**Total membrane proteome of wild-type Flavobacterium johnsoniae UW101 (rows 1–268 of 1610)**

Wild-type Flavobacterium johnsoniae, a gliding soil bacterium of the Bacteroidota, was grown in rich Casitone yeast extract medium. Total membranes, both inner and outer, were collected by ultracentrifugation of broken cells and analysed by label-free proteomics. The outer membrane of Bacteroidota carries many SusC/SusD-type nutrient uptake systems, surface lipoproteins and the type IX secretion system used for gliding motility.

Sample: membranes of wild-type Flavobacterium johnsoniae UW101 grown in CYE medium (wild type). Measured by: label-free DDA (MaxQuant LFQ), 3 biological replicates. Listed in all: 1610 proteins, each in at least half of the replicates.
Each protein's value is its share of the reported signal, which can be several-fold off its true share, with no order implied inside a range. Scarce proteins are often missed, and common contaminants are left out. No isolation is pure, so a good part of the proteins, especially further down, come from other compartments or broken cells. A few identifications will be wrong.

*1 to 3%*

| gene | protein id | name |
| --- | --- | --- |
| atpD | A5FLS1 | ATP synthase subunit beta |
| Fjoh_0404 | A5FMX2 | RagB/SusD domain protein |
| Fjoh_0492 | A5FMP3 | Outer membrane transport energization protein ExbD |
| Fjoh_0493 | A5FMP4 | MotA/TolQ/ExbB proton channel |
| Fjoh_0697 | A5FM39 | OmpA/MotB domain protein |
| Fjoh_3442 | A5FEB7 | Uncharacterized protein |
| gldM | A5FIT0 | GldM |
| rplE | A5FMY8 | Large ribosomal subunit protein uL5 |
| rplF | A5FN06 | Large ribosomal subunit protein uL6 |
| rplI | A5FE75 | Large ribosomal subunit protein bL9 |
| rplN | A5FMZ0 | Large ribosomal subunit protein uL14 |
| rplP | A5FMZ3 | Large ribosomal subunit protein uL16 |
| rplQ | A5FN14 | Large ribosomal subunit protein bL17 |
| rplS | A5FHV5 | Large ribosomal subunit protein bL19 |
| rplY | A5FKV4 | Large ribosomal subunit protein bL25 |
| rpsB | A5FJG9 | Small ribosomal subunit protein uS2 |
| rpsG | A5FMY4 | Small ribosomal subunit protein uS7 |
| rpsH | A5FN07 | Small ribosomal subunit protein uS8 |
| rpsI | A5FJH0 | Small ribosomal subunit protein uS9 |

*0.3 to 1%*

| symbol | accession | name |
| --- | --- | --- |
| atpA | A5FL34 | ATP synthase subunit alpha |
| dnaK | A5FGL1 | Chaperone protein DnaK |
| Fjoh_0260 | A5FND0 | Heat shock protein Hsp90 |
| Fjoh_0403 | A5FMY7 | SusC-like TonB-dependent receptor |
| Fjoh_0405 | A5FMX3 | Hypothetical lipoprotein |
| Fjoh_0490 | A5FMP1 | TonB family protein |
| Fjoh_0491 | A5FMP2 | Biopolymer transporter ExbD |
| Fjoh_0675 | A5FM51 | Succinate dehydrogenase/fumarate reductase iron-sulfur subunit |
| Fjoh_0676 | A5FM52 | Succinate dehydrogenase or fumarate reductase, flavoprotein subunit |
| Fjoh_0736 | A5FLZ8 | SusC-like TonB-dependent receptor |
| Fjoh_1260 | A5FKG9 | TonB-dependent receptor |
| Fjoh_1311 | A5FKD0 | Outer membrane protein beta-barrel domain-containing protein |
| Fjoh_1415 | A5FK18 | Periplasmic chaperone PpiD |
| Fjoh_1517 | A5FJR6 | Outer membrane protein beta-barrel domain-containing protein |
| Fjoh_1634 | A5FJF1 | Cytochrome c, class I |
| Fjoh_1635 | A5FJF2 | 4Fe-4S ferredoxin, iron-sulfur binding domain protein |
| Fjoh_1638 | A5FJF5 | Hypothetical lipoprotein |
| Fjoh_1640 | A5FJE3 | cytochrome-c oxidase |
| Fjoh_1660 | A5FJD2 | Cytochrome c oxidase, subunit III |
| Fjoh_1791 | A5FJ00 | Two component transcriptional regulator, LuxR family |
| Fjoh_1891 | A5FIP6 | LemA family protein |
| Fjoh_2117 | A5FI28 | Alkyl hydroperoxide reductase/ Thiol specific antioxidant/ Mal allergen |
| Fjoh_2368 | A5FHC0 | peptidylprolyl isomerase |
| Fjoh_2537 | A5FGW0 | Cytochrome c oxidase, cbb3-type, subunit I |
| Fjoh_2921 | A5FFS2 | OmpA/MotB domain protein |
| Fjoh_3226 | A5FEY6 | RND efflux system, outer membrane lipoprotein, NodT family |
| Fjoh_3228 | A5FEW7 | Efflux transporter, RND family, MFP subunit |
| Fjoh_5006 | A5F9W8 | Hypothetical lipoprotein |
| gldK | A5FIS8 | GldK |
| gldL | A5FIS9 | GldL |
| groEL | A5FIV1 | Chaperonin GroEL |
| nuoF | A5FKK2 | NADH-quinone oxidoreductase subunit F |
| rplA | A5FIJ0 | Large ribosomal subunit protein uL1 |
| rplB | A5FMZ7 | Large ribosomal subunit protein uL2 |
| rplC | A5FMY1 | Large ribosomal subunit protein uL3 |
| rplD | A5FMY0 | Large ribosomal subunit protein uL4 |
| rplK | A5FIK2 | Large ribosomal subunit protein uL11 |
| rplL | A5FIJ2 | Large ribosomal subunit protein bL12 |
| rplO | A5FN02 | Large ribosomal subunit protein uL15 |
| rplR | A5FN05 | Large ribosomal subunit protein uL18 |
| rplT | A5FP04 | Large ribosomal subunit protein bL20 |
| rplU | A5FJP5 | Large ribosomal subunit protein bL21 |
| rpmA | A5FJP6 | Large ribosomal subunit protein bL27 |
| rpmB | A5F9Z1 | Large ribosomal subunit protein bL28 |
| rpmE2 | A5FNT0 | 50S ribosomal protein L31 |
| rpoA | A5FN15 | DNA-directed RNA polymerase subunit alpha |
| rpoB | A5FIJ3 | DNA-directed RNA polymerase subunit beta |
| rpoC | A5FIJ4 | DNA-directed RNA polymerase subunit beta' |
| rpsA | A5FG81 | 30S ribosomal protein S1 |
| rpsC | A5FMZ4 | Small ribosomal subunit protein uS3 |
| rpsD | A5FN16 | Small ribosomal subunit protein uS4 |
| rpsE | A5FN04 | Small ribosomal subunit protein uS5 |
| rpsM | A5FN18 | Small ribosomal subunit protein uS13 |
| secA | A5F9W6 | Protein translocase subunit SecA |
| secDF | A5FHP4 | Multifunctional fusion protein |
| secY | A5FN01 | Protein translocase subunit SecY |
| tuf | A5FIJ9 | Elongation factor Tu |

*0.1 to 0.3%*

| gene name | protein id | description |
| --- | --- | --- |
| atpB | A5FL30 | ATP synthase subunit a |
| atpG | A5FL19 | ATP synthase gamma chain |
| clpX | A5FJ88 | ATP-dependent Clp protease ATP-binding subunit ClpX |
| dnaJ | A5F9S3 | Chaperone protein DnaJ |
| eno | A5FN12 | Enolase |
| fabZ | A5FFU1 | Multifunctional fusion protein |
| ffh | A5FNE4 | Signal recognition particle protein |
| Fjoh_0110 | A5FNR3 | DUF4199 domain-containing protein |
| Fjoh_0139 | A5FNN8 | Histone family protein DNA-binding protein |
| Fjoh_0203 | A5FNH8 | ParB-like partition protein |
| Fjoh_0213 | A5FNH4 | Tetratricopeptide TPR_2 repeat protein |
| Fjoh_0259 | A5FNC9 | Hypothetical lipoprotein |
| Fjoh_0264 | A5FNC0 | Hypothetical lipoprotein |
| Fjoh_0353 | A5FN31 | Polysaccharide export protein |
| Fjoh_0367 | A5FN11 | Citrate synthase |
| Fjoh_0644 | A5FM87 | Biotin carboxylase |
| Fjoh_0645 | A5FM88 | Biotin carboxyl carrier protein of acetyl-CoA carboxylase |
| Fjoh_0708 | A5FM33 | Glutamate dehydrogenase |
| Fjoh_0715 | A5FM23 | ATPase associated with various cellular activities, AAA_3 |
| Fjoh_1066 | A5FL25 | Hypothetical lipoprotein |
| Fjoh_1159 | A5FKS9 | Zinc metalloprotease |
| Fjoh_1255 | A5FKI1 | Dihydrolipoyllysine-residue succinyltransferase component of 2-oxoglutarate dehydrogenase complex |
| Fjoh_1384 | A5FK52 | Ribosomal large subunit pseudouridine synthase B |
| Fjoh_1433 | A5FK06 | RNA polymerase, sigma 70 subunit, RpoD family |
| Fjoh_1475 | A5FJW2 | Pyruvate dehydrogenase E1 component subunit beta |
| Fjoh_1490 | A5FJU2 | TonB-dependent receptor, plug |
| Fjoh_1534 | A5FJQ1 | Histone family protein DNA-binding protein |
| Fjoh_1552 | A5FJN7 | Dihydrolipoamide acetyltransferase component of pyruvate dehydrogenase complex |
| Fjoh_1626 | A5FJG8 | DUF2723 domain-containing protein |
| Fjoh_1636 | A5FJF3 | Polysulphide reductase, NrfD |
| Fjoh_1639 | A5FJE2 | Quinol:cytochrome C oxidoreductase |
| Fjoh_1641 | A5FJE4 | Cytochrome-c oxidase |
| Fjoh_1651 | A5FJD9 | Malate dehydrogenase (Oxaloacetate-decarboxylating) (NADP(+))., Phosphate acetyltransferase |
| Fjoh_1663 | A5FJC0 | Electron transport protein SCO1/SenC |
| Fjoh_1701 | A5FJ86 | Trigger factor, N-terminal domain protein |
| Fjoh_1716 | A5FJ68 | AsmA family protein |
| Fjoh_1753 | A5FJ30 | L-glutamate gamma-semialdehyde dehydrogenase |
| Fjoh_1779 | A5FJ03 | Porin |
| Fjoh_1873 | A5FIR6 | PKD domain containing protein |
| Fjoh_1907 | A5FIN2 | Hypothetical lipoprotein |
| Fjoh_2201 | A5FHT8 | Leucine dehydrogenase |
| Fjoh_2245 | A5FHQ2 | ABC transporter related |
| Fjoh_2360 | A5FHC7 | Peptidase family M61 domain protein |
| Fjoh_2402 | A5FH88 | DEAD/DEAH box helicase domain protein |
| Fjoh_2412 | A5FH82 | Blue (Type 1) copper domain protein |
| Fjoh_2418 | A5FH74 | Copper-containing nitrite reductase |
| Fjoh_2533 | A5FGV6 | Uncharacterized protein |
| Fjoh_2538 | A5FGW1 | Cytochrome c, class I |
| Fjoh_2577 | A5FGR1 | Phosphate transport regulator |
| Fjoh_2583 | A5FGR7 | ATPase AAA-2 domain protein |
| Fjoh_2814 | A5FG39 | Proline dehydrogenase |
| Fjoh_3227 | A5FEW6 | Transporter, hydrophobe/amphiphile efflux-1 (HAE1) family |
| Fjoh_3232 | A5FEX1 | UspA domain protein |
| Fjoh_3460 | A5FEA3 | Two component transcriptional regulator, winged helix family |
| Fjoh_3514 | A5FE38 | Outermembrane protein |
| Fjoh_3984 | A5FCS9 | Lipoprotein |
| Fjoh_4221 | A5FC34 | TonB-dependent siderophore receptor |
| Fjoh_4286 | A5FBW7 | Efflux transporter, RND family, MFP subunit |
| Fjoh_4343 | A5FBR6 | Hypothetical lipoprotein |
| Fjoh_4571 | A5FB50 | Chromosome partitioning protein ParA |
| Fjoh_4584 | A5FB31 | Mammalian cell entry related domain protein |
| Fjoh_4590 | A5FB24 | Glyceraldehyde-3-phosphate dehydrogenase |
| Fjoh_4671 | A5FAV4 | SusC-like TonB-dependent receptor |
| Fjoh_4676 | A5FAU2 | Dihydrolipoyl dehydrogenase |
| Fjoh_4814 | A5FAF5 | SusC-like TonB-dependent receptor |
| Fjoh_4815 | A5FAF6 | RagB/SusD domain protein |
| Fjoh_5036 | A5F9T2 | Scramblase family protein |
| ftsH | A5FGN4 | ATP-dependent zinc metalloprotease FtsH |
| fusA | A5FMY3 | Elongation factor G |
| gldJ | A5FJM9 | GldJ |
| glmS | A5FLQ7 | Glutamine--fructose-6-phosphate aminotransferase [isomerizing] |
| hemH | A5FLE0 | Ferrochelatase |
| infB | A5FJF9 | Translation initiation factor IF-2 |
| kgd | A5FKI2 | oxoglutarate dehydrogenase (succinyl-transferring) |
| mqo | A5FGX2 | Probable malate:quinone oxidoreductase |
| mreB | A5FJX8 | Cell shape-determining protein MreB |
| nagB | A5FAF3 | Glucosamine-6-phosphate deaminase |
| nuoD | A5FKI7 | NADH-quinone oxidoreductase subunit D |
| nuoH | A5FKK0 | NADH-quinone oxidoreductase subunit H |
| nuoI | A5FKJ9 | NADH-quinone oxidoreductase subunit I |
| nusG | A5FIK1 | Transcription termination/antitermination protein NusG |
| recA | A5FLA2 | Protein RecA |
| rny | A5FNQ7 | Ribonuclease Y |
| rplM | A5FJH1 | Large ribosomal subunit protein uL13 |
| rpmC | A5FMZ2 | Large ribosomal subunit protein uL29 |
| rpmD | A5FN03 | Large ribosomal subunit protein uL30 |
| rpmF | A5FM90 | Large ribosomal subunit protein bL32 |
| rpsF | A5FE77 | Small ribosomal subunit protein bS6 |
| rpsJ | A5FMY2 | Small ribosomal subunit protein uS10 |
| rpsN | A5FN08 | Small ribosomal subunit protein uS14 |
| rpsO | A5FJZ2 | Small ribosomal subunit protein uS15 |
| rpsP | A5FKD9 | Small ribosomal subunit protein bS16 |
| rpsQ | A5FMZ1 | Small ribosomal subunit protein uS17 |
| rpsR | A5FE76 | Small ribosomal subunit protein bS18 |
| rsfS | A5FGN5 | Ribosomal silencing factor RsfS |
| tsf | A5FJI4 | Elongation factor Ts |
| yidC | A5FHA5 | Membrane protein insertase YidC |

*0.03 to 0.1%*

| gene | accession | description |
| --- | --- | --- |
| ahcY | A5FJK3 | Adenosylhomocysteinase |
| atpF | A5FL32 | ATP synthase subunit b |
| atpH | A5FL33 | ATP synthase subunit delta |
| clpB | A5FED1 | Chaperone protein ClpB |
| clpP | A5FJ87 | ATP-dependent Clp protease proteolytic subunit |
| Fjoh_0022 | A5FP13 | Alanine dehydrogenase |
| Fjoh_0025 | A5FP02 | Bacterial translation initiation factor 3 (BIF-3) |
| Fjoh_0092 | A5FNU6 | Hypothetical lipoprotein |
| Fjoh_0206 | A5FNI1 | Signal peptidase I |
| Fjoh_0248 | A5FND4 | Hypothetical lipoprotein |
| Fjoh_0258 | A5FNC8 | OmpA/MotB domain protein |
| Fjoh_0350 | A5FN28 | HAD-superfamily hydrolase, subfamily IA, variant 3 |
| Fjoh_0450 | A5FMT5 | ABC transporter related |
| Fjoh_0454 | A5FMS1 | Peptidase family M28 |
| Fjoh_0514 | A5FML3 | DAHP synthetase I/KDSA |
| Fjoh_0688 | A5FM47 | Peptidase subfamily M24B |
| Fjoh_0718 | A5FM10 | Protein BatD |
| Fjoh_0823 | A5FLQ8 | Hypothetical lipoprotein |
| Fjoh_0833 | A5FLQ1 | L-ornithine N(alpha)-acyltransferase |
| Fjoh_0860 | A5FLN0 | Band 7 protein |
| Fjoh_0889 | A5FLJ8 | peptidoglycan glycosyltransferase |
| Fjoh_0978 | A5FLA7 | Type IX secretion system membrane protein PorP/SprF |
| Fjoh_1001 | A5FL84 | Methyltransferase type 11 |
| Fjoh_1007 | A5FL74 | Band 7 protein |
| Fjoh_1010 | A5FL77 | Gas vesicle protein |
| Fjoh_1037 | A5FL45 | UDP-glucuronate decarboxylase |
| Fjoh_1129 | A5FKV6 | Superoxide dismutase |
| Fjoh_1268 | A5FKH7 | Acriflavin resistance protein |
| Fjoh_1327 | A5FKB6 | Iron-sulfur cluster carrier protein |
| Fjoh_1393 | A5FK44 | Hypothetical lipoprotein |
| Fjoh_1474 | A5FJW1 | Electron transfer flavoprotein beta-subunit |
| Fjoh_1551 | A5FJN6 | Aminopeptidase N |
| Fjoh_1555 | A5FJM7 | Type IX secretion system protein PorV domain-containing protein |
| Fjoh_1560 | A5FJN2 | SusC-like TonB-dependent receptor |
| Fjoh_1561 | A5FJL9 | RagB/SusD domain protein |
| Fjoh_1627 | A5FJF6 | UspA domain protein |
| Fjoh_1662 | A5FJB9 | Uncharacterized protein |
| Fjoh_1690 | A5FJ90 | Surface antigen (D15) |
| Fjoh_1698 | A5FJ83 | Hypothetical lipoprotein |
| Fjoh_1761 | A5FJ23 | Methyltransferase type 11 |
| Fjoh_1801 | A5FIZ2 | Peptidase family S33 |
| Fjoh_1874 | A5FIR7 | Hypothetical lipoprotein |
| Fjoh_2049 | A5FI89 | MscS Mechanosensitive ion channel |
| Fjoh_2133 | A5FI10 | Dihydrolipoyl dehydrogenase |
| Fjoh_2181 | A5FHV4 | Isocitrate dehydrogenase |
| Fjoh_2192 | A5FHU7 | Hypothetical lipoprotein |
| Fjoh_2203 | A5FHU0 | Protein translocase subunit yajC |
| Fjoh_2345 | A5FHE2 | Glutamine synthetase, catalytic region |
| Fjoh_2381 | A5FHB8 | Glucosamine-6-phosphate isomerase |
| Fjoh_2416 | A5FH72 | Electron transport protein SCO1/SenC |
| Fjoh_2443 | A5FH41 | Hydrolase |
| Fjoh_2461 | A5FH27 | D-isomer specific 2-hydroxyacid dehydrogenase, NAD-binding |
| Fjoh_2510 | A5FGY9 | Hypothetical lipoprotein |
| Fjoh_2514 | A5FGX6 | Nucleotide-diphospho-sugar transferase |
| Fjoh_2525 | A5FGW8 | PAS/PAC sensor protein |
| Fjoh_2725 | A5FGB6 | PhoH-like protein |
| Fjoh_2732 | A5FGB0 | Efflux transporter, RND family, MFP subunit |
| Fjoh_2747 | A5FGA1 | Hypothetical lipoprotein, peptidase family M48, Ste24p |
| Fjoh_2951 | A5FFP0 | Cytochrome c assembly protein |
| Fjoh_2960 | A5FFN4 | LVIVD repeat protein |
| Fjoh_3137 | A5FF71 | Anti-sigma-factor antagonist |
| Fjoh_3180 | A5FF18 | Hypothetical lipoprotein |
| Fjoh_3499 | A5FE57 | DoxX family protein |
| Fjoh_3986 | A5FCR6 | ABC transporter, ATPase subunit |
| Fjoh_4285 | A5FBY4 | Acriflavin resistance protein |
| Fjoh_4336 | A5FBS5 | Mg-chelatase subunit ChlI-like protein |
| Fjoh_4569 | A5FB48 | Glutamine cyclotransferase |
| Fjoh_4582 | A5FB44 | Cysteine-rich domain-containing protein |
| Fjoh_4728 | A5FAN8 | AMP-dependent synthetase and ligase |
| Fjoh_4766 | A5FAK1 | Ferritin, Dps family protein |
| Fjoh_4781 | A5FAI6 | Fmu (Sun) domain protein |
| Fjoh_4985 | A5F9Y4 | HPt domain-containing protein |
| Fjoh_4988 | A5F9X8 | Dihydrolipoamide acetyltransferase component of pyruvate dehydrogenase complex |
| Fjoh_5008 | A5F9W0 | Transporter |
| Fjoh_5055 | A5F9R8 | Hypothetical lipoprotein |
| ftsA | A5FIX0 | Cell division protein FtsA |
| gldN | A5FIT1 | GldN |
| gyrB | A5FHP2 | DNA gyrase subunit B |
| kdpA | A5FIF9 | Potassium-transporting ATPase potassium-binding subunit |
| lepA | A5FLU8 | Elongation factor 4 |
| lgt | A5FHM3 | Phosphatidylglycerol--prolipoprotein diacylglyceryl transferase |
| murG | A5FIY3 | UDP-N-acetylglucosamine--N-acetylmuramyl-(pentapeptide) pyrophosphoryl-undecaprenol N-acetylglucosamine transferase |
| nuoC | A5FKI8 | NADH-quinone oxidoreductase subunit C |
| nuoG | A5FKK1 | NADH dehydrogenase subunit G |
| nusA | A5FJF8 | Transcription termination/antitermination protein NusA |
| panB | A5FAQ5 | 3-methyl-2-oxobutanoate hydroxymethyltransferase |
| pdhA | A5FJN8 | Pyruvate dehydrogenase E1 component subunit alpha |
| pheS | A5FLW1 | Phenylalanine--tRNA ligase alpha subunit |
| pheT | A5FFM8 | Phenylalanine--tRNA ligase beta subunit |
| rho | A5FAW0 | Transcription termination factor Rho |
| rplV | A5FMZ5 | Large ribosomal subunit protein uL22 |
| rpmG | A5F9Z0 | Large ribosomal subunit protein bL33 |
| sucD | A5FFV4 | Succinate--CoA ligase |
| wza | A5FN23 | Wza |
| wzc | A5FN22 | non-specific protein-tyrosine kinase |

Ribosomal proteins rank highest because ribosomes pellet with membranes during high-speed centrifugation, so this is a crude membrane fraction rather than purified membranes. Alongside them sit envelope proteins typical of this phylum: the SusC-like receptor and SusD-family partner Fjoh_0403/Fjoh_0404, the TonB–ExbB–ExbD energy-transducing system, an OmpA-family protein, and the gliding-motility and type IX secretion proteins GldK and GldM.